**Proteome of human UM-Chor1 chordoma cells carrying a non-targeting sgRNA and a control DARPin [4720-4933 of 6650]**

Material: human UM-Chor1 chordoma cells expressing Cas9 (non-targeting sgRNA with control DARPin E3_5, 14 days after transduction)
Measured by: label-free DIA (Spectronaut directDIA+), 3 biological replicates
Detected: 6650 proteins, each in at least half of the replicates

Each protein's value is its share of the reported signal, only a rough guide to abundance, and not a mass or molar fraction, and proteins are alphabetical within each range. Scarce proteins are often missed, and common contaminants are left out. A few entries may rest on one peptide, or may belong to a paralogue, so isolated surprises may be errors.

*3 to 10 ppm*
ABT1 Activator of basal transcription 1 [Q9ULW3]
ACAD11 Acyl-CoA dehydrogenase family member 11 [Q709F0]
ACAN Aggrecan core protein [P16112]
ACSF2 Medium-chain acyl-CoA ligase ACSF2, mitochondrial [Q96CM8]
ADARB1 Double-stranded RNA-specific editase 1 [P78563]
AEN Apoptosis-enhancing nuclease [Q8WTP8]
AFF4 AF4/FMR2 family member 4 [Q9UHB7]
AKAP13 A-kinase anchor protein 13 [Q12802]
ALG12 Dol-P-Man:Man(7)GlcNAc(2)-PP-Dol alpha-1,6-mannosyltransferase [Q9BV10]
ALG6 Dolichyl pyrophosphate Man9GlcNAc2 alpha-1,3-glucosyltransferase [Q9Y672]
ALKBH6 Probable RNA/DNA demethylase ALKBH6 [Q3KRA9]
AMFR E3 ubiquitin-protein ligase AMFR [Q9UKV5]
ANAPC5 Anaphase-promoting complex subunit 5 [Q9UJX4]
ANKMY2 Ankyrin repeat and MYND domain-containing protein 2 [Q8IV38]
ARHGAP23 Rho GTPase-activating protein 23 [Q9P227]
ARHGDIB Rho GDP-dissociation inhibitor 2 [P52566]
ARID2 AT-rich interactive domain-containing protein 2 [Q68CP9]
ARL5B ADP-ribosylation factor-like protein 5B [Q96KC2]
ARL6 ADP-ribosylation factor-like protein 6 [Q9H0F7]
ASF1A Histone chaperone ASF1A [Q9Y294]
B3GNT2 N-acetyllactosaminide beta-1,3-N-acetylglucosaminyltransferase 2 [Q9NY97]
BCAR3 Breast cancer anti-estrogen resistance protein 3 [O75815]
BMPR2 Bone morphogenetic protein receptor type-2 [Q13873]
BMS1 Ribosome biogenesis protein BMS1 homolog [Q14692]
BNIP3 BCL2/adenovirus E1B 19 kDa protein-interacting protein 3 [Q12983]
BOLA3 BolA-like protein 3 [Q53S33]
BRI3 Membrane protein BRI3 [O95415]
BST2 Bone marrow stromal antigen 2 [Q10589]
C11orf96 Uncharacterized protein C11orf96 [Q7Z7L8]
CAMSAP1 Calmodulin-regulated spectrin-associated protein 1 [Q5T5Y3]
CASKIN2 Caskin-2 [Q8WXE0]
CBL E3 ubiquitin-protein ligase CBL [P22681]
CCDC51 Mitochondrial potassium channel [Q96ER9]
CDKN2AIP CDKN2A-interacting protein [Q9NXV6]
CELF2 CUGBP Elav-like family member 2 [O95319]
CHRAC1 Chromatin accessibility complex protein 1 [Q9NRG0]
CISD1 CDGSH iron-sulfur domain-containing protein 1 [Q9NZ45]
CNPY4 Protein canopy homolog 4 [Q8N129]
COG7 Conserved oligomeric Golgi complex subunit 7 [P83436]
COIL Coilin [P38432]
COMMD3 COMM domain-containing protein 3 [Q9UBI1]
COMTD1 Catechol O-methyltransferase domain-containing protein 1 [Q86VU5]
COX6B1 Cytochrome c oxidase subunit 6B1 [P14854]
CPA2 Carboxypeptidase A2 [P48052]
CPNE8 Copine-8 [Q86YQ8]
CREB1 Cyclic AMP-responsive element-binding protein 1 [P16220]
CREG1 Protein CREG1 [O75629]
DENND2B DENN domain-containing protein 2B [P78524]
DGUOK Deoxyguanosine kinase, mitochondrial [Q16854]
DHX38 Pre-mRNA-splicing factor ATP-dependent RNA helicase PRP16 [Q92620]
DICER1 Endoribonuclease Dicer [Q9UPY3]
DPH1 2-(3-amino-3-carboxypropyl)histidine synthase subunit 1 [Q9BZG8]
ELOF1 Transcription elongation factor 1 homolog [P60002]
EXOC6 Exocyst complex component 6 [Q8TAG9]
EXTL2 Exostosin-like 2 [Q9UBQ6]
FARP2 FERM, ARHGEF and pleckstrin domain-containing protein 2 [O94887]
FARS2 Phenylalanine--tRNA ligase, mitochondrial [O95363]
FCHO2 F-BAR domain only protein 2 [Q0JRZ9]
FTL Ferritin light chain [P02792]
FTSJ1 tRNA (cytidine(32)/guanosine(34)-2'-O)-methyltransferase [Q9UET6]
GALNT4 Polypeptide N-acetylgalactosaminyltransferase 4 [Q8N4A0]
GAS7 Growth arrest-specific protein 7 [O60861]
GGA3 ADP-ribosylation factor-binding protein GGA3 [Q9NZ52]
GSTT1 Glutathione S-transferase theta-1 [P30711]
HACE1 E3 ubiquitin-protein ligase HACE1 [Q8IYU2]
HDAC9 Histone deacetylase 9 [Q9UKV0]
HDDC3 Guanosine-3',5'-bis(diphosphate) 3'-pyrophosphohydrolase MESH1 [Q8N4P3]
HLTF Helicase-like transcription factor [Q14527]
HSPA1L Heat shock 70 kDa protein 1-like [P34931]
IGSF8 Immunoglobulin superfamily member 8 [Q969P0]
IL13RA1 Interleukin-13 receptor subunit alpha-1 [P78552]
INPP5A Inositol polyphosphate-5-phosphatase A [Q14642]
INTS14 Integrator complex subunit 14 [Q96SY0]
IRF2BP2 Interferon regulatory factor 2-binding protein 2 [Q7Z5L9]
IRF5 Interferon regulatory factor 5 [Q13568]
ITGB5 Integrin beta-5 [P18084]
ITM2B Integral membrane protein 2B [Q9Y287]
KIAA1671 Uncharacterized protein KIAA1671 [Q9BY89]
KLC3 Kinesin light chain 3 [Q6P597]
LAMA4 Laminin subunit alpha-4 [Q16363]
LENG8 Leukocyte receptor cluster member 8 [Q96PV6]
LMNB1 Lamin-B1 [P20700]
LONP2 Lon protease homolog 2, peroxisomal [Q86WA8]
LRATD2 Protein LRATD2 [Q96KN1]
LRP12 Low-density lipoprotein receptor-related protein 12 [Q9Y561]
MAP3K2 Mitogen-activated protein kinase kinase kinase 2 [Q9Y2U5]
MAPKAPK2 MAP kinase-activated protein kinase 2 [P49137]
MAPRE2 Microtubule-associated protein RP/EB family member 2 [Q15555]
MARVELD2 MARVEL domain-containing protein 2 [Q8N4S9]
MED12 Mediator of RNA polymerase II transcription subunit 12 [Q93074]
MFN1 Mitofusin-1 [Q8IWA4]
MFSD1 Lysosomal dipeptide transporter MFSD1 [Q9H3U5]
MGRN1 E3 ubiquitin-protein ligase MGRN1 [O60291]
MMTAG2 Multiple myeloma tumor-associated protein 2 [Q9BU76]
MOB1B MOB kinase activator 1B [Q7L9L4]
MOB3A MOB kinase activator 3A [Q96BX8]
MPHOSPH6 M-phase phosphoprotein 6 [Q99547]
MSH3 DNA mismatch repair protein Msh3 [P20585]
MTG1 Mitochondrial ribosome-associated GTPase 1 [Q9BT17]
MYL6B Myosin light chain 6B [P14649]
MZT2B Mitotic-spindle organizing protein 2B [Q6NZ67]
NAA40 N-alpha-acetyltransferase 40 [Q86UY6]
NDE1 Nuclear distribution protein nudE homolog 1 [Q9NXR1]
NDST1 Bifunctional heparan sulfate N-deacetylase/N-sulfotransferase 1 [P52848]
NDUFB9 NADH dehydrogenase [ubiquinone] 1 beta subcomplex subunit 9 [Q9Y6M9]
NEPRO Nucleolus and neural progenitor protein [Q6NW34]
NFATC2 Nuclear factor of activated T-cells, cytoplasmic 2 [Q13469]
NHSL1 NHS-like protein 1 [Q5SYE7]
NMRK1 Nicotinamide riboside kinase 1 [Q9NWW6]
NRM Nurim [Q8IXM6]
NSRP1 Nuclear speckle splicing regulatory protein 1 [Q9H0G5]
NSUN4 5-cytosine rRNA methyltransferase NSUN4 [Q96CB9]
OBSL1 Obscurin-like protein 1 [O75147]
ORC1 Origin recognition complex subunit 1 [Q13415]
ORC5 Origin recognition complex subunit 5 [O43913]
ORMDL3 ORM1-like protein 3 [Q8N138]
PACSIN3 Protein kinase C and casein kinase substrate in neurons protein 3 [Q9UKS6]
PALM2AKAP2 PALM2-AKAP2 fusion protein [Q9Y2D5]
PARP16 Protein mono-ADP-ribosyltransferase PARP16 [Q8N5Y8]
PCCB Propionyl-CoA carboxylase beta chain, mitochondrial [P05166]
PDCD2 Programmed cell death protein 2 [Q16342]
PDZD8 PDZ domain-containing protein 8 [Q8NEN9]
PHAF1 Phagosome assembly factor 1 [Q9BSU1]
PHKB Phosphorylase b kinase regulatory subunit beta [Q93100]
PHLDB3 Pleckstrin homology-like domain family B member 3 [Q6NSJ2]
PIK3CA Phosphatidylinositol 4,5-bisphosphate 3-kinase catalytic subunit alpha isoform [P42336]
PINX1 PIN2/TERF1-interacting telomerase inhibitor 1 [Q96BK5]
PIP5K1A Phosphatidylinositol 4-phosphate 5-kinase type-1 alpha [Q99755]
PKP4 Plakophilin-4 [Q99569]
PLCG2 1-phosphatidylinositol 4,5-bisphosphate phosphodiesterase gamma-2 [P16885]
PLD6 Mitochondrial cardiolipin hydrolase [Q8N2A8]
PLPP2 Phospholipid phosphatase 2 [O43688]
POLG2 DNA polymerase subunit gamma-2 [Q9UHN1]
POLR2K DNA-directed RNA polymerases I, II, and III subunit RPABC4 [P53803]
POMGNT2 Protein O-linked-mannose beta-1,4-N-acetylglucosaminyltransferase 2 [Q8NAT1]
POP7 Ribonuclease P protein subunit p20 [O75817]
PPP2R2D Serine/threonine-protein phosphatase 2A 55 kDa regulatory subunit B delta isoform [Q66LE6]
PPP4R2 Serine/threonine-protein phosphatase 4 regulatory subunit 2 [Q9NY27]
PTGR3 Prostaglandin reductase 3 [Q8N4Q0]
PTK7 Inactive tyrosine-protein kinase 7 [Q13308]
PXDC1 PX domain-containing protein 1 [Q5TGL8]
RACGAP1 Rac GTPase-activating protein 1 [Q9H0H5]
RALGAPA1 Ral GTPase-activating protein subunit alpha-1 [Q6GYQ0]
RAP2A Ras-related protein Rap-2a [P10114]
RASL10B Ras-like protein family member 10B [Q96S79]
RBIS Ribosomal biogenesis factor [Q8N0T1]
REL Proto-oncogene c-Rel [Q04864]
RETREG2 Reticulophagy regulator 2 [Q8NC44]
RGP1 RAB6A-GEF complex partner protein 2 [Q92546]
RHOQ Rho-related GTP-binding protein RhoQ [P17081]
RIF1 Telomere-associated protein RIF1 [Q5UIP0]
RILPL1 RILP-like protein 1 [Q5EBL4]
RIMOC1 RAB7A-interacting MON1-CCZ1 complex subunit 1 [A6NDU8]
RNASEH2A Ribonuclease H2 subunit A [O75792]
RNF5 E3 ubiquitin-protein ligase RNF5 [Q99942]
RWDD1 RWD domain-containing protein 1 [Q9H446]
RWDD4 RWD domain-containing protein 4 [Q6NW29]
SAP18 Histone deacetylase complex subunit SAP18 [O00422]
SAV1 Protein salvador homolog 1 [Q9H4B6]
SCN1A/SCN4A/SCN5A/… Sodium channel protein type 1 subunit alpha [P35498]
SELENOT Thioredoxin reductase-like selenoprotein T [P62341]
SERGEF Secretion-regulating guanine nucleotide exchange factor [Q9UGK8]
SGPP1 Sphingosine-1-phosphate phosphatase 1 [Q9BX95]
SHKBP1 SH3KBP1-binding protein 1 [Q8TBC3]
SIN3A Paired amphipathic helix protein Sin3a [Q96ST3]
SLC7A6 Y+L amino acid transporter 2 [Q92536]
SMG1 Serine/threonine-protein kinase SMG1 [Q96Q15]
SMG7 Nonsense-mediated mRNA decay factor SMG7 [Q92540]
SNIP1 Smad nuclear-interacting protein 1 [Q8TAD8]
SNX13 Sorting nexin-13 [Q9Y5W8]
SNX14 Sorting nexin-14 [Q9Y5W7]
SPAG7 Sperm-associated antigen 7 [O75391]
SPATS2 Spermatogenesis-associated serine-rich protein 2 [Q86XZ4]
SPIN1 Spindlin-1 [Q9Y657]
STAU2 Double-stranded RNA-binding protein Staufen homolog 2 [Q9NUL3]
SUGP1 SURP and G-patch domain-containing protein 1 [Q8IWZ8]
SUN1 SUN domain-containing protein 1 [O94901]
SYDE1 Rho GTPase-activating protein SYDE1 [Q6ZW31]
SZRD1 SUZ RNA-binding domain-containing [Q7Z422]
TATDN3 Deoxyribonuclease TATDN3 [Q17R31]
TCEAL4 Transcription elongation factor A protein-like 4 [Q96EI5]
TEFM Transcription elongation factor, mitochondrial [Q96QE5]
TGFA Protransforming growth factor alpha [P01135]
THADA tRNA (32-2'-O)-methyltransferase regulator THADA [Q6YHU6]
TIMP3 Metalloproteinase inhibitor 3 [P35625]
TM7SF3 Transmembrane 7 superfamily member 3 [Q9NS93]
TMEM100 Transmembrane protein 100 [Q9NV29]
TMEM101 Transmembrane protein 101 [Q96IK0]
TMEM184B Transmembrane protein 184B [Q9Y519]
TMEM230 Transmembrane protein 230 [Q96A57]
TMEM62 Transmembrane protein 62 [Q0P6H9]
TMUB2 Transmembrane and ubiquitin-like domain-containing protein 2 [Q71RG4]
TRIM22 E3 ubiquitin-protein ligase TRIM22 [Q8IYM9]
TRPC4AP Short transient receptor potential channel 4-associated protein [Q8TEL6]
TRRAP Transformation/transcription domain-associated protein [Q9Y4A5]
TSC2 Tuberin [P49815]
TYK2 Non-receptor tyrosine-protein kinase TYK2 [P29597]
UBE2D1/UBE2D4 Ubiquitin-conjugating enzyme E2 D1 [P51668]
UBL5 Ubiquitin-like protein 5 [Q9BZL1]
UBR5 E3 ubiquitin-protein ligase UBR5 [O95071]
UHRF2 E3 ubiquitin-protein ligase UHRF2 [Q96PU4]
ULK3 Serine/threonine-protein kinase ULK3 [Q6PHR2]
URM1 Ubiquitin-related modifier 1 [Q9BTM9]
VAMP8 Vesicle-associated membrane protein 8 [Q9BV40]
VPS37B Vacuolar protein sorting-associated protein 37B [Q9H9H4]
WDR46 WD repeat-containing protein 46 [O15213]
WDR75 WD repeat-containing protein 75 [Q8IWA0]
WDR83 WD repeat domain-containing protein 83 [Q9BRX9]
XPNPEP3 Xaa-Pro aminopeptidase 3 [Q9NQH7]
ZBTB21 Zinc finger and BTB domain-containing protein 21 [Q9ULJ3]
ZC3H14 Zinc finger CCCH domain-containing protein 14 [Q6PJT7]
ZFAND1 AN1-type zinc finger protein 1 [Q8TCF1]
ZFAND2B AN1-type zinc finger protein 2B [Q8WV99]
ZYG11B Protein zyg-11 homolog B [Q9C0D3]